Rattus norvegicus ADAM metallopeptidase domain 11 (Adam11) [A0A1W2Q6C2]

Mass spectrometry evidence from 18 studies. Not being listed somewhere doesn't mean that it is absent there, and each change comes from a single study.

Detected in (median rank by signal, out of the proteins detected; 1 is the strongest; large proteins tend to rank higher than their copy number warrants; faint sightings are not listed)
hippocampus — no. 1500 of 4800 (7 studies, 1000 to 2500)
frontal cortex — no. 1700 of 5800 (2 studies, 1000 to 2300)
brain — no. 1900 of 6100 (2 studies, 1700 to 2100)
spinal cord — no. 2200 of 6700 (2 studies, 1400 to 3100)
medial amygdala — no. 1800 of 4500 (1 study)
medial prefrontal cortex — no. 2400 of 4500 (1 study)
neocortex — no. 2100 of 3300 (1 study)
nucleus accumbens — no. 2900 of 5900 (2 studies, 2600 to 3300)

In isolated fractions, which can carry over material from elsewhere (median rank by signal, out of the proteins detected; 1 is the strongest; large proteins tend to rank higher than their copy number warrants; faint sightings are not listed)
hippocampus, synaptoneurosomes — no. 880 of 3800 (1 study)
frontal cortex, synaptosomes — no. 1900 of 6700 (1 study)

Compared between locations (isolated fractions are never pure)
synaptic vesicle fraction vs synaptosome fraction — Rattus norvegicus brain — 2.9-fold lower (n=3)